# St18 (Suppression of tumorigenicity 18 protein) in Mus musculus [Q80TY4]

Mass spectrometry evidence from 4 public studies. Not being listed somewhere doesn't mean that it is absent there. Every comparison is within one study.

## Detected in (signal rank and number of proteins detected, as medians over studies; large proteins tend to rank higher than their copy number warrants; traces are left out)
• MIN6 cells — rank 5200 of 8300 (1 study)
• brain — rank 5600 of 8300 (1 study)

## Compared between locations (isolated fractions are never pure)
• cranial vs spinal motor neurons, both untreated at 0 h [Mus musculus]: 2.2-fold higher (n=2)
• nucleus vs whole cell input [mouse neural stem cells]: 3.5-fold higher (n=4)